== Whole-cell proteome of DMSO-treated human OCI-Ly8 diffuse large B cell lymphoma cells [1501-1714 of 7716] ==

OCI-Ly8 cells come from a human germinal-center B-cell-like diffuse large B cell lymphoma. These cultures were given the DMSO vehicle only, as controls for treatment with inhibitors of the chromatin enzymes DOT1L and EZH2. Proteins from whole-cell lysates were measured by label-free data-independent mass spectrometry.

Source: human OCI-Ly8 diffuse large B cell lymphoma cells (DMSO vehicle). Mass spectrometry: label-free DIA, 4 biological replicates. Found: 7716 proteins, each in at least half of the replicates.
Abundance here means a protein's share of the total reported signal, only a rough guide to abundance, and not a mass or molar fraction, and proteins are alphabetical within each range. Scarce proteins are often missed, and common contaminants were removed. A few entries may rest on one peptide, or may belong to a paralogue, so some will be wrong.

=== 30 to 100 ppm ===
{"symbol": "ABHD10", "name": "Palmitoyl-protein thioesterase ABHD10, mitochondrial"}
{"symbol": "ABR", "name": "Active breakpoint cluster region-related protein"}
{"symbol": "AFG3L2", "name": "Mitochondrial inner membrane m-AAA protease component AFG3L2"}
{"symbol": "ALDH16A1", "name": "Aldehyde dehydrogenase family 16 member A1"}
{"symbol": "ALKBH5", "name": "RNA demethylase ALKBH5"}
{"symbol": "AP2S1", "name": "AP-2 complex subunit sigma"}
{"symbol": "APIP", "name": "Methylthioribulose-1-phosphate dehydratase"}
{"symbol": "APOE", "name": "Apolipoprotein E"}
{"symbol": "ARHGAP45", "name": "Rho GTPase-activating protein 45"}
{"symbol": "ARHGEF1", "name": "Rho guanine nucleotide exchange factor 1"}
{"symbol": "ARHGEF7", "name": "Rho guanine nucleotide exchange factor 7"}
{"symbol": "ARPC5L", "name": "Actin-related protein 2/3 complex subunit 5-like protein"}
{"symbol": "ATP5ME", "name": "ATP synthase F(0) complex subunit e, mitochondrial"}
{"symbol": "ATP6AP1", "name": "V-type proton ATPase subunit S1"}
{"symbol": "BCL7B", "name": "B-cell CLL/lymphoma 7 protein family member B"}
{"symbol": "BRD4", "name": "Bromodomain-containing protein 4"}
{"symbol": "C11orf98", "name": "Uncharacterized protein C11orf98"}
{"symbol": "CALM1/CALM2/CALM3", "name": "Calmodulin-1"}
{"symbol": "CAPZA2", "name": "F-actin-capping protein subunit alpha-2"}
{"symbol": "CBR3", "name": "Carbonyl reductase [NADPH] 3"}
{"symbol": "CCDC6", "name": "Coiled-coil domain-containing protein 6"}
{"symbol": "CCNB1", "name": "G2/mitotic-specific cyclin-B1"}
{"symbol": "CD81", "name": "CD81 antigen"}
{"symbol": "CDCA5", "name": "Sororin"}
{"symbol": "CDK11B", "name": "Cyclin-dependent kinase 11B"}
{"symbol": "CDKN2A", "name": "Tumor suppressor ARF"}
{"symbol": "CEP170", "name": "Centrosomal protein of 170 kDa"}
{"symbol": "CEP43", "name": "Centrosomal protein 43"}
{"symbol": "CHERP", "name": "Calcium homeostasis endoplasmic reticulum protein"}
{"symbol": "CIAO1", "name": "Probable cytosolic iron-sulfur protein assembly protein CIAO1"}
{"symbol": "CNOT1", "name": "CCR4-NOT transcription complex subunit 1"}
{"symbol": "COA7", "name": "Cytochrome c oxidase assembly factor 7"}
{"symbol": "COPS2", "name": "COP9 signalosome complex subunit 2"}
{"symbol": "COPS6", "name": "COP9 signalosome complex subunit 6"}
{"symbol": "CSTF1", "name": "Cleavage stimulation factor subunit 1"}
{"symbol": "CUL2", "name": "Cullin-2"}
{"symbol": "CUL4B", "name": "Cullin-4B"}
{"symbol": "DCAF13", "name": "DDB1- and CUL4-associated factor 13"}
{"symbol": "DCTN2", "name": "Dynactin subunit 2"}
{"symbol": "DCUN1D1", "name": "DCN1-like protein 1"}
{"symbol": "DDX23", "name": "Probable ATP-dependent RNA helicase DDX23"}
{"symbol": "DDX42", "name": "ATP-dependent RNA helicase DDX42"}
{"symbol": "DIABLO", "name": "Diablo IAP-binding mitochondrial protein"}
{"symbol": "DNAJC11", "name": "DnaJ homolog subfamily C member 11"}
{"symbol": "DNAJC2", "name": "DnaJ homolog subfamily C member 2"}
{"symbol": "DR1", "name": "Protein Dr1"}
{"symbol": "DTX1", "name": "E3 ubiquitin-protein ligase DTX1"}
{"symbol": "EEF1E1", "name": "Eukaryotic translation elongation factor 1 epsilon-1"}
{"symbol": "EP400", "name": "E1A-binding protein p400"}
{"symbol": "FAM114A2", "name": "Protein FAM114A2"}
{"symbol": "FAM50A", "name": "Protein FAM50A"}
{"symbol": "FAM98A", "name": "Protein FAM98A"}
{"symbol": "FCRLA", "name": "Fc receptor-like A"}
{"symbol": "FOXK1", "name": "Forkhead box protein K1"}
{"symbol": "GEMIN5", "name": "Gem-associated protein 5"}
{"symbol": "GIT2", "name": "ARF GTPase-activating protein GIT2"}
{"symbol": "GNA13", "name": "Guanine nucleotide-binding protein subunit alpha-13"}
{"symbol": "GNB4", "name": "Guanine nucleotide-binding protein subunit beta-4"}
{"symbol": "GNL3", "name": "Guanine nucleotide-binding protein-like 3"}
{"symbol": "GTF2H2C", "name": "General transcription factor IIH subunit 2-like protein"}
{"symbol": "GTSE1", "name": "G2 and S phase-expressed protein 1"}
{"symbol": "HARS2", "name": "Histidine--tRNA ligase, mitochondrial"}
{"symbol": "HAUS7", "name": "HAUS augmin-like complex subunit 7"}
{"symbol": "HCCS", "name": "Holocytochrome c-type synthase"}
{"symbol": "HEATR3", "name": "HEAT repeat-containing protein 3"}
{"symbol": "HIBCH", "name": "3-hydroxyisobutyryl-CoA hydrolase, mitochondrial"}
{"symbol": "HM13", "name": "Signal peptide peptidase"}
{"symbol": "HMGB3", "name": "High mobility group protein B3"}
{"symbol": "HSPBP1", "name": "Hsp70-binding protein 1"}
{"symbol": "IK", "name": "Protein Red"}
{"symbol": "KIF2A", "name": "Kinesin-like protein KIF2A"}
{"symbol": "LIMA1", "name": "LIM domain and actin-binding protein 1"}
{"symbol": "LONP1", "name": "Lon protease homolog, mitochondrial"}
{"symbol": "LRBA", "name": "Lipopolysaccharide-responsive and beige-like anchor protein"}
{"symbol": "LRRK1", "name": "Leucine-rich repeat serine/threonine-protein kinase 1"}
{"symbol": "LSM2", "name": "U6 snRNA-associated Sm-like protein LSm2"}
{"symbol": "LSM3", "name": "U6 snRNA-associated Sm-like protein LSm3"}
{"symbol": "LSS", "name": "Lanosterol synthase"}
{"symbol": "MAGT1", "name": "Dolichyl-diphosphooligosaccharide--protein glycosyltransferase subunit MAGT1"}
{"symbol": "MAPKAPK3", "name": "MAP kinase-activated protein kinase 3"}
{"symbol": "MBD3", "name": "Methyl-CpG-binding domain protein 3"}
{"symbol": "MBLAC2", "name": "Acyl-coenzyme A thioesterase MBLAC2"}
{"symbol": "MCMBP", "name": "Mini-chromosome maintenance complex-binding protein"}
{"symbol": "MCTS1", "name": "Malignant T-cell-amplified sequence 1"}
{"symbol": "MGMT", "name": "Methylated-DNA--protein-cysteine methyltransferase"}
{"symbol": "MRPL14", "name": "Large ribosomal subunit protein uL14m"}
{"symbol": "MRPL2", "name": "Large ribosomal subunit protein uL2m"}
{"symbol": "MRPL20", "name": "Large ribosomal subunit protein bL20m"}
{"symbol": "MRPL24", "name": "Large ribosomal subunit protein uL24m"}
{"symbol": "MRPL37", "name": "Large ribosomal subunit protein mL37"}
{"symbol": "MRPL39", "name": "Large ribosomal subunit protein mL39"}
{"symbol": "MRPL44", "name": "Large ribosomal subunit protein mL44"}
{"symbol": "MRPL48", "name": "Large ribosomal subunit protein mL48"}
{"symbol": "MRPS11", "name": "Small ribosomal subunit protein uS11m"}
{"symbol": "MRPS5", "name": "Small ribosomal subunit protein uS5m"}
{"symbol": "MT-CO3", "name": "Cytochrome c oxidase subunit 3"}
{"symbol": "MTREX", "name": "Exosome RNA helicase MTR4"}
{"symbol": "MVK", "name": "Mevalonate kinase"}
{"symbol": "NCAPH", "name": "Condensin complex subunit 2"}
{"symbol": "NCDN", "name": "Neurochondrin"}
{"symbol": "NDUFA12", "name": "NADH dehydrogenase [ubiquinone] 1 alpha subcomplex subunit 12"}
{"symbol": "NDUFB7", "name": "NADH dehydrogenase [ubiquinone] 1 beta subcomplex subunit 7"}
{"symbol": "NDUFS6", "name": "NADH dehydrogenase [ubiquinone] iron-sulfur protein 6, mitochondrial"}
{"symbol": "NELFCD", "name": "Negative elongation factor C/D"}
{"symbol": "NHERF1", "name": "Na(+)/H(+) exchange regulatory cofactor NHE-RF1"}
{"symbol": "NIPSNAP2", "name": "Protein NipSnap homolog 2"}
{"symbol": "NOC2L", "name": "Nucleolar complex protein 2 homolog"}
{"symbol": "NOC4L", "name": "Nucleolar complex protein 4 homolog"}
{"symbol": "NOSIP", "name": "Nitric oxide synthase-interacting protein"}
{"symbol": "NSDHL", "name": "Sterol-4-alpha-carboxylate 3-dehydrogenase, decarboxylating"}
{"symbol": "NT5DC1", "name": "5'-nucleotidase domain-containing protein 1"}
{"symbol": "NUP155", "name": "Nuclear pore complex protein Nup155"}
{"symbol": "OCIAD1", "name": "OCIA domain-containing protein 1"}
{"symbol": "OCIAD2", "name": "OCIA domain-containing protein 2"}
{"symbol": "OPA1", "name": "Dynamin-like GTPase OPA1, mitochondrial"}
{"symbol": "OSBP", "name": "Oxysterol-binding protein 1"}
{"symbol": "OTUD6B", "name": "Deubiquitinase OTUD6B"}
{"symbol": "PACS1", "name": "Phosphofurin acidic cluster sorting protein 1"}
{"symbol": "PACSIN2", "name": "Protein kinase C and casein kinase substrate in neurons protein 2"}
{"symbol": "PALS2", "name": "Protein PALS2"}
{"symbol": "PAM16", "name": "Mitochondrial import inner membrane translocase subunit TIM16"}
{"symbol": "PBDC1", "name": "Protein PBDC1"}
{"symbol": "PCMT1", "name": "Protein-L-isoaspartate(D-aspartate) O-methyltransferase"}
{"symbol": "PCYT2", "name": "Ethanolamine-phosphate cytidylyltransferase"}
{"symbol": "PDCL3", "name": "Phosducin-like protein 3"}
{"symbol": "PELP1", "name": "Proline-, glutamic acid- and leucine-rich protein 1"}
{"symbol": "POLDIP3", "name": "Polymerase delta-interacting protein 3"}
{"symbol": "POLR1E", "name": "DNA-directed RNA polymerase I subunit RPA49"}
{"symbol": "POLR2B", "name": "DNA-directed RNA polymerase II subunit RPB2"}
{"symbol": "POLR2F", "name": "DNA-directed RNA polymerases I, II, and III subunit RPABC2"}
{"symbol": "POLRMT", "name": "DNA-directed RNA polymerase, mitochondrial"}
{"symbol": "PPHLN1", "name": "Periphilin-1"}
{"symbol": "PPME1", "name": "Protein phosphatase methylesterase 1"}
{"symbol": "PPP3CA", "name": "Protein phosphatase 3 catalytic subunit alpha"}
{"symbol": "PRPS2", "name": "Ribose-phosphate pyrophosphokinase 2"}
{"symbol": "PSMD10", "name": "26S proteasome non-ATPase regulatory subunit 10"}
{"symbol": "PTCD3", "name": "Small ribosomal subunit protein mS39"}
{"symbol": "PTDSS1", "name": "Phosphatidylserine synthase 1"}
{"symbol": "PTPN1", "name": "Tyrosine-protein phosphatase non-receptor type 1"}
{"symbol": "PTPN11", "name": "Tyrosine-protein phosphatase non-receptor type 11"}
{"symbol": "PUM1", "name": "Pumilio homolog 1"}
{"symbol": "PYCR2", "name": "Pyrroline-5-carboxylate reductase 2"}
{"symbol": "PYCR3", "name": "Pyrroline-5-carboxylate reductase 3"}
{"symbol": "RAP1B", "name": "Ras-related protein Rap-1b"}
{"symbol": "RAP1GDS1", "name": "Rap1 GTPase-GDP dissociation stimulator 1"}
{"symbol": "RAVER1", "name": "Ribonucleoprotein PTB-binding 1"}
{"symbol": "RBM26", "name": "RNA-binding protein 26"}
{"symbol": "RBM28", "name": "RNA-binding protein 28"}
{"symbol": "RBM4", "name": "RNA-binding protein 4"}
{"symbol": "REPS1", "name": "RalBP1-associated Eps domain-containing protein 1"}
{"symbol": "RFC4", "name": "Replication factor C subunit 4"}
{"symbol": "RHEB", "name": "GTP-binding protein Rheb"}
{"symbol": "RHOG", "name": "Rho-related GTP-binding protein RhoG"}
{"symbol": "RNPEP", "name": "Aminopeptidase B"}
{"symbol": "RPA3", "name": "Replication protein A 14 kDa subunit"}
{"symbol": "RRP9", "name": "U3 small nucleolar RNA-interacting protein 2"}
{"symbol": "RUFY1", "name": "RUN and FYVE domain-containing protein 1"}
{"symbol": "SCAMP2", "name": "Secretory carrier-associated membrane protein 2"}
{"symbol": "SCAMP3", "name": "Secretory carrier-associated membrane protein 3"}
{"symbol": "SCP2", "name": "Sterol carrier protein 2"}
{"symbol": "SDF2L1", "name": "Stromal cell-derived factor 2-like protein 1"}
{"symbol": "SEC13", "name": "Protein SEC13 homolog"}
{"symbol": "SEC31A", "name": "Protein transport protein Sec31A"}
{"symbol": "SERPINB9", "name": "Serpin B9"}
{"symbol": "SFT2D2", "name": "Vesicle transport protein SFT2B"}
{"symbol": "SH3GLB1", "name": "Endophilin-B1"}
{"symbol": "SH3GLB2", "name": "Endophilin-B2"}
{"symbol": "SLAIN1", "name": "SLAIN motif-containing protein 1"}
{"symbol": "SLC12A2", "name": "Solute carrier family 12 member 2"}
{"symbol": "SLC25A19", "name": "Mitochondrial thiamine pyrophosphate carrier"}
{"symbol": "SMAD2", "name": "Mothers against decapentaplegic homolog 2"}
{"symbol": "SMAP1", "name": "Stromal membrane-associated protein 1"}
{"symbol": "SMAP2", "name": "Stromal membrane-associated protein 2"}
{"symbol": "SMARCC2", "name": "SWI/SNF complex subunit SMARCC2"}
{"symbol": "SNRPC", "name": "U1 small nuclear ribonucleoprotein C"}
{"symbol": "SNW1", "name": "SNW domain-containing protein 1"}
{"symbol": "SNX5", "name": "Sorting nexin-5"}
{"symbol": "SNX6", "name": "Sorting nexin-6"}
{"symbol": "SPCS2", "name": "Signal peptidase complex subunit 2"}
{"symbol": "SQSTM1", "name": "Sequestosome-1"}
{"symbol": "SRPRB", "name": "Signal recognition particle receptor subunit beta"}
{"symbol": "STAU2", "name": "Double-stranded RNA-binding protein Staufen homolog 2"}
{"symbol": "STK24", "name": "Serine/threonine-protein kinase 24"}
{"symbol": "SYNGR2", "name": "Synaptogyrin-2"}
{"symbol": "TAB1", "name": "TGF-beta-activated kinase 1 and MAP3K7-binding protein 1"}
{"symbol": "TAPBP", "name": "Tapasin"}
{"symbol": "TAX1BP1", "name": "Tax1-binding protein 1"}
{"symbol": "TECR", "name": "Very-long-chain enoyl-CoA reductase"}
{"symbol": "TES", "name": "Testin"}
{"symbol": "THOC3", "name": "THO complex subunit 3"}
{"symbol": "THY1", "name": "Thy-1 membrane glycoprotein"}
{"symbol": "TIGAR", "name": "Fructose-2,6-bisphosphatase TIGAR"}
{"symbol": "TOLLIP", "name": "Toll-interacting protein"}
{"symbol": "TOP2B", "name": "DNA topoisomerase 2-beta"}
{"symbol": "TRIM22", "name": "E3 ubiquitin-protein ligase TRIM22"}
{"symbol": "TRNT1", "name": "CCA tRNA nucleotidyltransferase 1, mitochondrial"}
{"symbol": "TST", "name": "Thiosulfate sulfurtransferase"}
{"symbol": "TWF2", "name": "Twinfilin-2"}
{"symbol": "TXLNA", "name": "Alpha-taxilin"}
{"symbol": "UAP1", "name": "UDP-N-acetylhexosamine pyrophosphorylase"}
{"symbol": "UFC1", "name": "Ubiquitin-fold modifier-conjugating enzyme 1"}
{"symbol": "UGDH", "name": "UDP-glucose 6-dehydrogenase"}
{"symbol": "VAT1", "name": "Synaptic vesicle membrane protein VAT-1 homolog"}
{"symbol": "VPS4A", "name": "Vacuolar protein sorting-associated protein 4A"}
{"symbol": "VWA8", "name": "von Willebrand factor A domain-containing protein 8"}
{"symbol": "WDFY4", "name": "WD repeat- and FYVE domain-containing protein 4"}
{"symbol": "WIPF1", "name": "WAS/WASL-interacting protein family member 1"}
{"symbol": "WNK1", "name": "Serine/threonine-protein kinase WNK1"}
{"symbol": "XPNPEP1", "name": "Xaa-Pro aminopeptidase 1"}
{"symbol": "ZC3H11A", "name": "Zinc finger CCCH domain-containing protein 11A"}
{"symbol": "ZC3H14", "name": "Zinc finger CCCH domain-containing protein 14"}
{"symbol": "ZPR1", "name": "Zinc finger protein ZPR1"}
{"symbol": "ZRANB2", "name": "Zinc finger Ran-binding domain-containing protein 2"}
{"symbol": "ZWINT", "name": "Outer kinetochore KNL1 complex subunit ZWINT"}